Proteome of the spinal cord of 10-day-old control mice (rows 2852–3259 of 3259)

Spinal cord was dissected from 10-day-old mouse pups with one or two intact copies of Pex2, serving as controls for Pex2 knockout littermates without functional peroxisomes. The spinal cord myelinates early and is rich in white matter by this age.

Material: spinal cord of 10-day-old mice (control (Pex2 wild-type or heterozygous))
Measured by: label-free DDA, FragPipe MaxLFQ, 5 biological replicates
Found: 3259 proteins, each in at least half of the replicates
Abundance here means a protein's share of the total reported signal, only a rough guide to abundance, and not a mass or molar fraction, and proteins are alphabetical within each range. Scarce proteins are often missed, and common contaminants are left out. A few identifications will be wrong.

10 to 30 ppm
Cholesterol transporter ABCA5 (Abca5) [Q8K448]; Iron-sulfur clusters transporter ABCB7, mitochondrial (Abcb7) [Q61102]; Mitochondrial potassium channel ATP-binding subunit (Abcb8) [Q9CXJ4]; ATP-binding cassette sub-family F member 3 (Abcf3) [Q8K268]; Tyrosine-protein kinase ABL2 (Abl2) [Q4JIM5]; BRISC complex subunit Abraxas 2 (Abraxas2) [Q3TCJ1]; Peroxisomal acyl-coenzyme A oxidase 3 (Acox3) [Q9EPL9]; Long-chain-fatty-acid--CoA ligase 4 (Acsl4) [Q9QUJ7]; Actin-like protein 6B (Actl6b) [Q99MR0]; Disintegrin and metalloproteinase domain-containing protein 11 (Adam11) [Q9R1V4]; Double-stranded RNA-specific adenosine deaminase (Adar) [Q99MU3]; Acireductone dioxygenase (Adi1) [Q99JT9]; ADP-ribosylhydrolase ARH3 (Adprs) [Q8CG72]; Arf-GAP with GTPase, ANK repeat and PH domain-containing protein 2 (Agap2) [Q3UHD9]; Agrin (Agrn) [A2ASQ1]; Angiotensinogen (Agt) [P11859]; Dolichyl-phosphate beta-glucosyltransferase (Alg5) [Q9DB25]; Ankyrin repeat domain-containing protein 13D (Ankrd13d) [Q6PD24]; Aminopeptidase N (Anpep) [P97449]; Brefeldin A-inhibited guanine nucleotide-exchange protein 2 (Arfgef2) [A2A5R2].
Rho GTPase-activating protein 5 (Arhgap5) [P97393]; Rho GDP-dissociation inhibitor 2 (Arhgdib) [Q61599]; Rho guanine nucleotide exchange factor 10 (Arhgef10) [Q8C033]; Armadillo repeat-containing protein 8 (Armc8) [Q9DBR3]; Splicing regulator ARVCF (Arvcf) [P98203]; Copper transport protein ATOX1 (Atox1) [O08997]; Calcium-transporting ATPase type 2C member 1 (Atp2c1) [Q80XR2]; Phospholipid-transporting ATPase IB (Atp8a2) [P98200]; Transcriptional regulator ATRX (Atrx) [Q61687]; BAG family molecular chaperone regulator 3 (Bag3) [Q9JLV1]; Breast cancer anti-estrogen resistance protein 1 (Bcar1) [Q61140]; BCAS3 microtubule associated cell migration factor (Bcas3) [Q8CCN5]; Branched-chain-amino-acid aminotransferase, mitochondrial (Bcat2) [O35855]; Bcl-2-like protein 13 (Bcl2l13) [P59017]; Breakpoint cluster region protein (Bcr) [Q6PAJ1]; BolA-like protein 1 (Bola1) [Q9D8S9]; BolA-like protein 2 (Bola2) [Q8BGS2]; BTB/POZ domain-containing protein 8 (Btbd8) [D3YUB6]; Complement C4-B (C4b) [P01029]; Voltage-dependent P/Q-type calcium channel subunit alpha-1A (Cacna1a) [P97445].
Calcium/calmodulin-dependent protein kinase kinase 1 (Camkk1) [Q8VBY2]; Guided entry of tail-anchored proteins factor CAMLG (Camlg) [P49070]; Calmodulin-regulated spectrin-associated protein 1 (Camsap1) [A2AHC3]; Adenylyl cyclase-associated protein 2 (Cap2) [Q9CYT6]; Macrophage-capping protein (Capg) [P24452]; Histone-arginine methyltransferase CARM1 (Carm1) [Q9WVG6]; Capping protein, Arp2/3 and myosin-I linker protein 2 (Carmil2) [Q3V3V9]; Coiled-coil and C2 domain-containing protein 1B (Cc2d1b) [Q8BRN9]; Coiled-coil domain-containing protein 93 (Ccdc93) [Q7TQK5]; Vacuolar fusion protein CCZ1 homolog (Ccz1) [Q8C1Y8]; Cell division cycle protein 16 homolog (Cdc16) [Q8R349]; Cell division cycle protein 23 homolog (Cdc23) [Q8BGZ4]; Cell division cycle 5-like protein (Cdc5l) [Q6A068]; Cadherin-10 (Cdh10) [P70408]; Cadherin-11 (Cdh11) [P55288]; CDK5 regulatory subunit-associated protein 3 (Cdk5rap3) [Q99LM2]; Cyclin-dependent kinase inhibitor 1B (Cdkn1b) [P46414]; Centrin-2 (Cetn2) [Q9R1K9]; Cilia- and flagella-associated protein 36 (Cfap36) [Q8C6E0]; Cilia- and flagella-associated protein 418 (Cfap418) [Q3UJP5].
Chondroadherin-like protein (Chadl) [E9Q7T7]; Chromogranin-A (Chga) [P26339]; Secretogranin-1 (Chgb) [P16014]; Chitinase domain-containing protein 1 (Chid1) [Q922Q9]; Charged multivesicular body protein 3 (Chmp3) [Q9CQ10]; H(+)/Cl(-) exchange transporter 3 (Clcn3) [P51791]; CAP-Gly domain-containing linker protein 1 (Clip1) [Q922J3]; CAP-Gly domain-containing linker protein 3 (Clip3) [B9EHT4]; UMP-CMP kinase 2, mitochondrial (Cmpk2) [Q3U5Q7]; Contactin-associated protein-like 4 (Cntnap4) [Q99P47]; Collagen alpha-1(VI) chain (Col6a1) [Q04857]; Collagen alpha-2(VI) chain (Col6a2) [Q02788]; COMM domain-containing protein 1 (Commd1) [Q8K4M5]; Cleavage and polyadenylation specificity factor subunit 7 (Cpsf7) [Q8BTV2]; Cleavage stimulation factor subunit 1 (Cstf1) [Q99LC2]; Catenin alpha-3 (Ctnna3) [Q65CL1]; Beta-catenin-like protein 1 (Ctnnbl1) [Q9CWL8]; Cathepsin Z (Ctsz) [Q9WUU7]; Spliceosome-associated protein CWC15 homolog (Cwc15) [Q9JHS9]; Cytochrome P450 20A1 (Cyp20a1) [Q8BKE6].
Disabled homolog 2-interacting protein (Dab2ip) [Q3UHC7]; Protein DDI1 homolog 2 (Ddi2) [A2ADY9]; DDRGK domain-containing protein 1 (Ddrgk1) [Q80WW9]; Diacylglycerol kinase theta (Dgkq) [Q6P5E8]; Diacylglycerol kinase zeta (Dgkz) [Q80UP3]; Dehydrogenase/reductase SDR family member 13 (Dhrs13) [Q5SS80]; ATP-dependent DNA/RNA helicase DHX36 (Dhx36) [Q8VHK9]; DIS3-like exonuclease 2 (Dis3l2) [Q8CI75]; H/ACA ribonucleoprotein complex subunit DKC1 (Dkc1) [Q9ESX5]; Disks large-associated protein 4 (Dlgap4) [B1AZP2]; Dystrophin (Dmd) [P11531]; DnaJ homolog subfamily A member 4 (Dnaja4) [Q9JMC3]; DnaJ homolog subfamily B member 12 (Dnajb12) [Q9QYI4]; DnaJ homolog subfamily B member 14 (Dnajb14) [Q149L6]; Dedicator of cytokinesis protein 1 (Dock1) [Q8BUR4]; Dedicator of cytokinesis protein 4 (Dock4) [P59764]; Dedicator of cytokinesis protein 7 (Dock7) [Q8R1A4]; Dedicator of cytokinesis protein 9 (Dock9) [Q8BIK4]; Double zinc ribbon and ankyrin repeat-containing protein 1 (Dzank1) [Q8C008]; EH domain-binding protein 1 (Ehbp1) [Q69ZW3].
Endosome/lysosome-associated apoptosis and autophagy regulator family member 2 (Elapor2) [Q3UZV7]; Protein phosphatase 1 regulatory subunit 29 (Elfn2) [Q68FM6]; Engulfment and cell motility protein 2 (Elmo2) [Q8BHL5]; Embigin (Emb) [P21995]; ER membrane protein complex subunit 8 (Emc8) [O70378]; Ectonucleotide pyrophosphatase/phosphodiesterase family member 5 (Enpp5) [Q9EQG7]; Ephrin type-A receptor 4 (Epha4) [Q03137]; Endoplasmic reticulum aminopeptidase 1 (Erap1) [Q9EQH2]; ERC protein 2 (Erc2) [Q6PH08]; Exocyst complex component 6B (Exoc6b) [A6H5Z3]; Prothrombin (F2) [P19221]; Glycosaminoglycan xylosylkinase (Fam20b) [Q8VCS3]; Protein FAM234B (Fam234b) [Q8BYI8]; F-box only protein 3 (Fbxo3) [Q9DC63]; F-box only protein 41 (Fbxo41) [Q6NS60]; F-box only protein 7 (Fbxo7) [Q3U7U3]; FERRY endosomal RAB5 effector complex subunit 3 (Ferry3) [Q91YN0]; Filamin-B (Flnb) [Q80X90]; Alpha-ketoglutarate-dependent dioxygenase FTO (Fto) [Q8BGW1]; Polypeptide N-acetylgalactosaminyltransferase 16 (Galnt16) [Q9JJ61].
Non-lysosomal glucosylceramidase (Gba2) [Q69ZF3]; Guided entry of tail-anchored proteins factor 1 (Get1) [Q8K0D7]; GDNF family receptor alpha-2 (Gfra2) [O08842]; ADP-ribosylation factor-binding protein GGA3 (Gga3) [Q8BMI3]; Gap junction gamma-3 protein (Gjc3) [Q921C1]; Beta-galactosidase (Glb1) [P23780]; Guanine nucleotide-binding protein G(I)/G(S)/G(O) subunit gamma-3 (Gng3) [P63216]; Dihydroxyacetone phosphate acyltransferase (Gnpat) [P98192]; Protein GOLM2 (Golm2) [Q6P2L7]; H-2 class I histocompatibility antigen, Q10 alpha chain (H2-Q10) [P01898]; Histone deacetylase 1 (Hdac1) [O09106]; HEAT repeat-containing protein 5B (Heatr5b) [Q8C547]; E3 ubiquitin-protein ligase HECTD1 (Hectd1) [Q69ZR2]; E3 ubiquitin-protein ligase HECTD3 (Hectd3) [Q3U487]; E3 ubiquitin-protein ligase HECW2 (Hecw2) [Q6I6G8]; Basement membrane-specific heparan sulfate proteoglycan core protein (Hspg2) [Q05793]; 17S U2 SnRNP complex component HTATSF1 (Htatsf1) [Q8BGC0]; Protein Red (Ik) [Q9Z1M8]; 2-hydroxyacyl-CoA lyase 2 (Ilvbl) [Q8BU33]; Inverted formin-2 (Inf2) [Q0GNC1].
Phosphatidylinositide phosphatase SAC2 (Inpp5f) [Q8CDA1]; Phosphatidylinositol 3,4,5-trisphosphate 5-phosphatase 2 (Inppl1) [Q6P549]; Ras GTPase-activating-like protein IQGAP1 (Iqgap1) [Q9JKF1]; IQ motif and SEC7 domain-containing protein 3 (Iqsec3) [Q3TES0]; KN motif and ankyrin repeat domain-containing protein 4 (Kank4) [Q6P9J5]; Katanin p60 ATPase-containing subunit A-like 1 (Katnal1) [Q8K0T4]; Kazrin (Kazn) [Q69ZS8]; Kelch-like protein 22 (Klhl22) [Q99JN2]; Laminin subunit alpha-2 (Lama2) [Q60675]; Laminin subunit beta-1 (Lamb1) [P02469]; Laminin subunit beta-2 (Lamb2) [Q61292]; La-related protein 6 (Larp6) [Q8BN59]; Phospholysine phosphohistidine inorganic pyrophosphate phosphatase (Lhpp) [Q9D7I5]; Leucine-rich repeat and immunoglobulin-like domain-containing nogo receptor-interacting protein 1 (Lingo1) [Q9D1T0]; G-protein coupled receptor-associated protein LMBRD2 (Lmbrd2) [Q8C561]; Lysophospholipid acyltransferase LPCAT4 (Lpcat4) [Q6NVG1]; Leucine-rich repeat flightless-interacting protein 2 (Lrrfip2) [Q91WK0]; Putative RNA-binding protein Luc7-like 1 (Luc7l) [Q9CYI4]; Melanoma-associated antigen E1 (Magee1) [Q6PCZ4]; Dual specificity mitogen-activated protein kinase kinase 6 (Map2k6) [P70236].
Dual specificity mitogen-activated protein kinase kinase 7 (Map2k7) [Q8CE90]; Mitogen-activated protein kinase kinase kinase kinase 5 (Map4k5) [Q8BPM2]; Malonyl-CoA-acyl carrier protein transacylase, mitochondrial (Mcat) [Q8R3F5]; Microfibrillar-associated protein 1A (Mfap1a) [C0HKD8]; [F-actin]-monooxygenase MICAL1 (Mical1) [Q8VDP3]; MICAL-like protein 1 (Micall1) [Q8BGT6]; Misshapen-like kinase 1 (Mink1) [Q9JM52]; Membrane protein MLC1 (Mlc1) [Q8VHK5]; MOB kinase activator 1B (Mob1b) [Q8BPB0]; MAGUK p55 subfamily member 3 (Mpp3) [O88910]; Large ribosomal subunit protein uL1m (Mrpl1) [Q99N96]; Large ribosomal subunit protein uL16m (Mrpl16) [Q99N93]; Large ribosomal subunit protein bL17m (Mrpl17) [Q9D8P4]; Large ribosomal subunit protein mL44 (Mrpl44) [Q9CY73]; Small ribosomal subunit protein uS10m (Mrps10) [Q80ZK0]; Small ribosomal subunit protein uS14m (Mrps14) [Q9CR88]; Small ribosomal subunit protein uS15m (Mrps15) [Q9DC71]; Small ribosomal subunit protein uS17m (Mrps17) [Q9CQE3]; Small ribosomal subunit protein mS40 (Mrps18b) [Q99N84]; Small ribosomal subunit protein uS2m (Mrps2) [Q924T2].
Small ribosomal subunit protein bS21m (Mrps21) [P58059]; Small ribosomal subunit protein mS22 (Mrps22) [Q9CXW2]; Small ribosomal subunit protein uS3m (Mrps24) [Q9CQV5]; Small ribosomal subunit protein mS31 (Mrps31) [Q61733]; Small ribosomal subunit protein mS35 (Mrps35) [Q8BJZ4]; Mitochondrial fission process protein 1 (Mtfp1) [Q9CRB8]; Mitochondrial transcription rescue factor 1 (Mtres1) [Q9CQF4]; Murinoglobulin-2 (Mug2) [P28666]; Multivesicular body subunit 12B (Mvb12b) [Q6KAU4]; Myosin-8 (Myh8) [P13542]; Myosin regulatory light chain 11 (Myl11) [P97457]; Unconventional myosin-Ib (Myo1b) [P46735]; N-alpha-acetyltransferase 30 (Naa30) [Q8CES0]; N-alpha-acetyltransferase 35, NatC auxiliary subunit (Naa35) [Q6PHQ8]; Nuclear cap-binding protein subunit 2 (Ncbp2) [Q9CQ49]; SH2/SH3 adapter protein Nck1 (Nck1) [Q99M51]; N-terminal EF-hand calcium-binding protein 2 (Necab2) [Q91ZP9]; E3 ubiquitin-protein ligase NEDD4-like (Nedd4l) [Q8CFI0]; NFU1 iron-sulfur cluster scaffold homolog, mitochondrial (Nfu1) [Q9QZ23]; Peptide-N(4)-(N-acetyl-beta-glucosaminyl)asparagine amidase (Ngly1) [Q9JI78].
Nischarin (Nisch) [Q80TM9]; Glycylpeptide N-tetradecanoyltransferase 2 (Nmt2) [O70311]; Nucleolar and coiled-body phosphoprotein 1 (Nolc1) [E9Q5C9]; Neuronal pentraxin-1 (Nptx1) [Q62443]; NEDD8 ultimate buster 1 (Nub1) [P54729]; Nucleobindin-1 (Nucb1) [Q02819]; Nuclear pore complex protein Nup155 (Nup155) [Q99P88]; Nuclear pore membrane glycoprotein 210 (Nup210) [Q9QY81]; Nuclear pore complex protein Nup98-Nup96 (Nup98) [Q6PFD9]; Neuronal tyrosine-phosphorylated phosphoinositide-3-kinase adapter 2 (Nyap2) [Q8BM65]; Protein odr-4 homolog (Odr4) [Q4PJX1]; 5-oxoprolinase (Oplah) [Q8K010]; Oxysterol-binding protein-related protein 8 (Osbpl8) [B9EJ86]; Protein kinase C and casein kinase II substrate protein 3 (Pacsin3) [Q99JB8]; Pre-B-cell leukemia transcription factor-interacting protein 1 (Pbxip1) [Q3TVI8]; Sister chromatid cohesion protein PDS5 homolog B (Pds5b) [Q4VA53]; PDZ domain-containing protein 8 (Pdzd8) [B9EJ80]; Phosphoglucomutase-like protein 5 (Pgm5) [Q8BZF8]; Pleckstrin homology-like domain family B member 1 (Phldb1) [Q6PDH0]; GPI-anchor transamidase (Pigk) [Q9CXY9].
Phosphatidylinositol 3-kinase regulatory subunit alpha (Pik3r1) [P26450]; Membrane-associated phosphatidylinositol transfer protein 2 (Pitpnm2) [Q6ZPQ6]; E3 ubiquitin-protein ligase Praja-2 (Pja2) [Q80U04]; 1-phosphatidylinositol 4,5-bisphosphate phosphodiesterase delta-1 (Plcd1) [Q8R3B1]; Inactive phospholipase C-like protein 2 (Plcl2) [Q8K394]; Pleckstrin homology domain-containing family A member 1 (Plekha1) [Q8BUL6]; Phospholipid phosphatase-related protein type 4 (Plppr4) [Q7TME0]; Myelin P2 protein (Pmp2) [P24526]; Calcium/calmodulin-dependent protein kinase type 1B (Pnck) [Q9QYK9]; DNA-directed RNA polymerase II subunit RPB2 (Polr2b) [Q8CFI7]; DNA-directed RNA polymerases I, II, and III subunit RPABC1 (Polr2e) [Q80UW8]; Peptidyl-prolyl cis-trans isomerase C (Ppic) [P30412]; Inositol hexakisphosphate and diphosphoinositol-pentakisphosphate kinase 2 (Ppip5k2) [Q6ZQB6]; Serine/threonine-protein phosphatase 6 regulatory subunit 1 (Ppp6r1) [Q7TSI3]; Protein phosphatase PTC7 homolog (Pptc7) [Q6NVE9]; Polyglutamine-binding protein 1 (Pqbp1) [Q91VJ5]; Major prion protein (Prnp) [P04925]; Pre-mRNA-processing factor 40 homolog A (Prpf40a) [Q9R1C7]; Ribose-phosphate pyrophosphokinase 2 (Prps2) [Q9CS42]; Protein PRRC1 (Prrc1) [Q3UPH1].
Inactive tyrosine-protein kinase 7 (Ptk7) [Q8BKG3]; Phosphatidylglycerophosphatase and protein-tyrosine phosphatase 1 (Ptpmt1) [Q66GT5]; Receptor-type tyrosine-protein phosphatase F (Ptprf) [A2A8L5]; Receptor-type tyrosine-protein phosphatase N2 (Ptprn2) [P80560]; Uncharacterized protein KIAA0930 homolog (Q3UE31); Rab11 family-interacting protein 2 (Rab11fip2) [G3XA57]; Ras-related protein Rab-2B (Rab2b) [P59279]; E3 SUMO-protein ligase RanBP2 (Ranbp2) [Q9ERU9]; Ran-binding protein 6 (Ranbp6) [Q8BIV3]; Splicing factor 45 (Rbm17) [Q8JZX4]; RNA-binding protein 26 (Rbm26) [Q6NZN0]; RalBP1-associated Eps domain-containing protein 1 (Reps1) [O54916]; Riboflavin kinase (Rfk) [Q8CFV9]; Raftlin-2 (Rftn2) [Q8CHX7]; Chaperone Ric-8A (Ric8a) [Q3TIR3]; Regulating synaptic membrane exocytosis protein 2 (Rims2) [Q9EQZ7]; Roundabout homolog 1 (Robo1) [O89026]; Roundabout homolog 2 (Robo2) [Q7TPD3]; RNA polymerase II-associated protein 3 (Rpap3) [Q9D706]; Ribosomal protein S6 kinase alpha-3 (Rps6ka3) [P18654].
Regulatory-associated protein of mTOR (Rptor) [Q8K4Q0]; RWD domain-containing protein 2A (Rwdd2a) [Q9D9S3]; Protein Smaug homolog 1 (Samd4a) [Q8CBY1]; Deoxynucleoside triphosphate triphosphohydrolase SAMHD1 (Samhd1) [Q60710]; Sarcosine dehydrogenase, mitochondrial (Sardh) [Q99LB7]; Spliceosome associated factor 3, U4/U6 recycling protein (Sart3) [Q9JLI8]; SAM and SH3 domain-containing protein 1 (Sash1) [P59808]; Secretory carrier-associated membrane protein 2 (Scamp2) [Q9ERN0]; Secretogranin-3 (Scg3) [P47867]; Sodium channel protein type 1 subunit alpha (Scn1a) [A2APX8]; Sodium channel regulatory subunit beta-1 (Scn1b) [P97952]; Epimerase family protein SDR39U1 (Sdr39u1) [Q5M8N4]; Protein adenylyltransferase SelO, mitochondrial (Selenoo) [Q9DBC0]; Small G protein signaling modulator 1 (Sgsm1) [Q8BPQ7]; SH2B adapter protein 1 (Sh2b1) [Q91ZM2]; Superkiller complex protein 8 (Skic8) [Q9ERF3]; Mitochondrial nicotinamide adenine dinucleotide transporter SLC25A51 (Slc25a51) [Q5HZI9]; Zinc transporter ZIP12 (Slc39a12) [Q5FWH7]; Choline transporter-like protein 2 (Slc44a2) [Q8BY89]; Electroneutral sodium bicarbonate exchanger 1 (Slc4a8) [Q8JZR6].
SAFB-like transcription modulator (Sltm) [Q8CH25]; SWI/SNF-related matrix-associated actin-dependent regulator of chromatin subfamily E member 1 (Smarce1) [O54941]; Structural maintenance of chromosomes protein 1A (Smc1a) [Q9CU62]; Structural maintenance of chromosomes protein 3 (Smc3) [Q9CW03]; Protein SON (Son) [Q9QX47]; Son of sevenless homolog 1 (Sos1) [Q62245]; Spondin-1 (Spon1) [Q8VCC9]; Squalene monooxygenase (Sqle) [P52019]; Sulfide:quinone oxidoreductase, mitochondrial (Sqor) [Q9R112]; Serine/threonine-protein kinase 25 (Stk25) [Q9Z2W1]; Stomatin (Stom) [P54116]; Striatin-interacting protein 1 (Strip1) [Q8C079]; Sulfite oxidase, mitochondrial (Suox) [Q8R086]; Synemin (Synm) [Q70IV5]; TBC1 domain family member 5 (Tbc1d5) [Q80XQ2]; TBC1 domain family member 9B (Tbc1d9b) [Q5SVR0]; Treacle protein (Tcof1) [O08784]; Thrombospondin-1 (Thbs1) [P35441]; THUMP domain-containing protein 1 (Thumpd1) [Q99J36]; Transmembrane and coiled-coil domain protein 3 (Tmcc3) [Q8R310].
Putative divalent cation/proton antiporter TMEM165 (Tmem165) [P52875]; Transmembrane protein 41B (Tmem41b) [Q8K1A5]; Proton-transporting V-type ATPase complex assembly regulator TMEM9 (Tmem9) [Q9CR23]; Thymosin beta-4 (Tmsb4x) [P20065]; Torsin-1A-interacting protein 1 (Tor1aip1) [Q921T2]; Trafficking protein particle complex subunit 1 (Trappc1) [Q5NCF2]; Trafficking protein particle complex subunit 12 (Trappc12) [Q8K2L8]; E3 ubiquitin-protein ligase Trim36 (Trim36) [Q80WG7]; E3 ubiquitin-protein ligase TRIP12 (Trip12) [G5E870]; Tuberin (Tsc2) [Q61037]; TSC22 domain family protein 4 (Tsc22d4) [Q9EQN3]; E3 ubiquitin-protein ligase TTC3 (Ttc3) [O88196]; Protein tweety homolog 3 (Ttyh3) [Q6P5F7]; Gamma-tubulin complex component 2 (Tubgcp2) [Q921G8]; Alpha-taxilin (Txlna) [Q6PAM1]; Ubiquitin carboxyl-terminal hydrolase isozyme L4 (Uchl4) [P58321]; Ufm1-specific protease 2 (Ufsp2) [Q99K23]; Ubiquitin carboxyl-terminal hydrolase 39 (Usp39) [Q3TIX9]; Ubiquitin carboxyl-terminal hydrolase 47 (Usp47) [Q8BY87]; Vesicle-associated membrane protein 7 (Vamp7) [P70280].
Vang-like protein 2 (Vangl2) [Q91ZD4]; Vacuolar protein sorting-associated protein 18 homolog (Vps18) [Q8R307]; Vam6/Vps39-like protein (Vps39) [Q8R5L3]; Vacuolar protein sorting-associated protein 53 homolog (Vps53) [Q8CCB4]; WASH complex subunit 1 (Washc1) [Q8VDD8]; WASH complex subunit 4 (Washc4) [Q3UMB9]; WW domain-binding protein 11 (Wbp11) [Q923D5]; WD repeat-containing protein 26 (Wdr26) [Q8C6G8]; pre-mRNA 3' end processing protein WDR33 (Wdr33) [Q8K4P0]; WD repeat-containing protein 44 (Wdr44) [Q6NVE8]; WD repeat-containing protein 5 (Wdr5) [P61965]; 5'-3' exoribonuclease 2 (Xrn2) [Q9DBR1]; Protein YIPF5 (Yipf5) [Q9EQQ2]; ATP-dependent zinc metalloprotease YME1L1 (Yme1l1) [O88967]; YTH domain-containing family protein 3 (Ythdf3) [Q8BYK6]; Zinc finger CCCH domain-containing protein 15 (Zc3h15) [Q3TIV5]; Zinc finger protein 385A (Znf385a) [Q8VD12]; Zinc finger protein 512 (Znf512) [Q69Z99].

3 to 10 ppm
Adenylate cyclase type 2 (Adcy2) [Q80TL1]; Adhesion G protein-coupled receptor L2 (Adgrl2) [Q8JZZ7]; Alpha-2A adrenergic receptor (Adra2a) [Q01338]; Anaphase-promoting complex subunit 1 (Anapc1) [P53995]; Mineralization regulator ANKH (Ankh) [Q9JHZ2]; Amyloid-beta A4 precursor protein-binding family A member 2 (Apba2) [P98084]; Adenomatous polyposis coli protein (Apc) [Q61315]; Arginyl-tRNA--protein transferase 1 (Ate1) [Q9Z2A5]; C2 calcium-dependent domain-containing protein 4C (C2cd4c) [Q5HZI2].
Capping protein, Arp2/3 and myosin-I linker protein 3 (Carmil3) [Q3UFQ8]; Calpastatin (Cast) [P51125]; Cyclin-dependent kinase 9 (Cdk9) [Q99J95]; Cerebellar degeneration-related protein 2-like (Cdr2l) [A2A6T1]; Chloride channel CLIC-like protein 1 (Clcc1) [Q99LI2]; CKLF-like MARVEL transmembrane domain-containing protein 4 (Cmtm4) [Q8CJ61]; Contactin-6 (Cntn6) [Q9JMB8]; Cysteine and glycine-rich protein 2 (Csrp2) [P97314]; CTTNBP2 N-terminal-like protein (Cttnbp2nl) [Q99LJ0].
Disheveled-associated activator of morphogenesis 1 (Daam1) [Q8BPM0]; DnaJ homolog subfamily C member 2 (Dnajc2) [P54103]; EGF-like repeat and discoidin I-like domain-containing protein 3 (Edil3) [O35474]; DOMON domain-containing protein FRRS1L (Frrs1l) [B1AXV0]; Glutamate receptor ionotropic, NMDA 2B (Grin2b) [Q01097]; Iron-sulfur cluster assembly factor IBA57, mitochondrial (Iba57) [Q8CAK1]; IQ motif and SEC7 domain-containing protein 2 (Iqsec2) [Q5DU25]; Immunity-related GTPase family Q protein (Irgq) [Q8VIM9]; Tyrosine-protein kinase JAK1 (Jak1) [P52332].
Inner nuclear membrane protein Man1 (Lemd3) [Q9WU40]; LysM and putative peptidoglycan-binding domain-containing protein 1 (Lysmd1) [Q9D0E3]; Membrane-associated guanylate kinase, WW and PDZ domain-containing protein 2 (Magi2) [Q9WVQ1]; Mitogen-activated protein kinase kinase kinase kinase 3 (Map4k3) [Q99JP0]; C-Jun-amino-terminal kinase-interacting protein 1 (Mapk8ip1) [Q9WVI9]; Melanoma inhibitory activity protein 2 (Mia2) [Q91ZV0]; MMS19 nucleotide excision repair protein homolog (Mms19) [Q9D071]; Large ribosomal subunit protein uL3m (Mrpl3) [Q99N95]; Large ribosomal subunit protein mL55 (Mrpl55) [Q9CZ83].
N-terminal EF-hand calcium-binding protein 1 (Necab1) [Q8BG18]; Neuroligin 4-like (Nlgn4l) [B0F2B4]; Neuropilin-1 (Nrp1) [P97333]; Oxidoreductase NAD-binding domain-containing protein 1 (Oxnad1) [Q8VE38]; Pericentriolar material 1 protein (Pcm1) [Q9R0L6]; Pleckstrin homology domain-containing family A member 6 (Plekha6) [Q7TQG1]; Plexin domain-containing protein 2 (Plxdc2) [Q9DC11]; Protein phosphatase 1 regulatory subunit 3E (Ppp1r3e) [Q8BRJ4]; Pre-mRNA-processing factor 6 (Prpf6) [Q91YR7].
Protein PRRC2B (Prrc2b) [Q7TPM1]; Rab GTPase-activating protein 1-like (Rabgap1l) [A6H6A9]; Rabenosyn-5 (Rbsn) [Q80Y56]; Sacsin (Sacs) [Q9JLC8]; U4/U6.U5 tri-snRNP-associated protein 1 (Sart1) [Q9Z315]; Sentrin-specific protease 7 (Senp7) [Q8BUH8]; NAD-dependent protein deacylase sirtuin-5, mitochondrial (Sirt5) [Q8K2C6]; SNW domain-containing protein 1 (Snw1) [Q9CSN1]; Spermatogenesis-associated serine-rich protein 2 (Spats2) [Q8K1N4].
Signal peptidase complex subunit 3 (Spcs3) [Q6ZWQ7]; Serine racemase (Srr) [Q9QZX7]; Synergin gamma (Synrg) [Q5SV85]; Synaptotagmin-6 (Syt6) [Q9R0N8]; TBC domain-containing protein kinase-like protein (Tbck) [Q8BM85]; Transmembrane and coiled-coil domains protein 2 (Tmcc2) [Q80W04]; Transmembrane emp24 domain-containing protein 3 (Tmed3) [Q78IS1]; Transmembrane protein 132E (Tmem132e) [Q6IEE6]; Transmembrane protein 201 (Tmem201) [A2A8U2].
182 kDa tankyrase-1-binding protein (Tnks1bp1) [P58871]; Ubiquitin-associated protein 2 (Ubap2) [Q91VX2]; WW domain-containing oxidoreductase (Wwox) [Q91WL8]; Zinc finger protein 638 (Znf638) [Q61464]; Zinc finger protein ZPR1 (Zpr1) [Q62384].

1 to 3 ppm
Kinesin light chain 4 (Klc4) [Q9DBS5]; SNF-related serine/threonine-protein kinase (Snrk) [Q8VDU5].